**Dennd10 DENN domain containing 10, Rattus norvegicus [F1LNS2]**

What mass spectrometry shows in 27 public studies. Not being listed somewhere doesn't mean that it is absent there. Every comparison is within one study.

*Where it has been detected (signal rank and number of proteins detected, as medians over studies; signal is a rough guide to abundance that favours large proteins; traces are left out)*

  NR8383 cells: #1700 of 6000 (1 study)
  kidney: #2200 of 7300 (3 studies, 1600 to 3000)
  heart left ventricle: #1800 of 3900 (1 study)
  kidney tubules: #2400 of 5900 (1 study)
  PC12 cells: #2000 of 3700 (2 studies, 1700 to 2300)
  brain: #2600 of 6100 (2 studies, 1800 to 3400)
  cultured neuronal cells: #2700 of 6300 (1 study)
  cerebellum molecular layer: #2500 of 5100 (1 study)
  frontal cortex: #2800 of 6700 (1 study)
  cerebellar white matter: #2400 of 4900 (1 study)
  RCS cells: #2000 of 3400 (1 study)
  astrocytes: #2100 of 3700 (1 study)
  trigeminal ganglion: #2400 of 4800 (1 study)
  primitive heart tube: #3000 of 7100 (1 study)
  heart primordium: #3100 of 7200 (1 study)
  liver: #2500 of 4300 (4 studies, 1900 to 3100)
  INS-1E cells: #4000 of 10000 (1 study)
  hippocampus: #3400 of 7300 (2 studies, 3000 to 3800)
  heart: #2900 of 5500 (2 studies, 2200 to 3700)
  medial prefrontal cortex: #2700 of 4500 (1 study)
  glomerulus: #3300 of 6200 (1 study)
  bone marrow mesenchymal stromal cells: #3700 of 7300 (1 study)
  cortical neurons: #3000 of 4700 (1 study)
  neurointermediate lobe of pituitary: #3800 of 7000 (1 study)

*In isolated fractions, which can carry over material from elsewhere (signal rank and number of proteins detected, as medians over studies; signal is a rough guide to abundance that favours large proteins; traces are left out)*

  INS-1E cells, membranes: #2200 of 9300 (1 study)

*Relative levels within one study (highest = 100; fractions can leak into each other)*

  fractions of INS-1E cells: membranes 100, whole 41, cytoplasm 15, nucleus 14

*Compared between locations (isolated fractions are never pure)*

  Rattus norvegicus INS-1E cells; cytoplasm vs total lysate: 3.6× lower (n=3)
  Rattus norvegicus INS-1E cells; membrane fraction vs total lysate: 1.9× higher (n=3)
  Rattus norvegicus INS-1E cells; nucleus vs total lysate: 2.9× lower (n=3)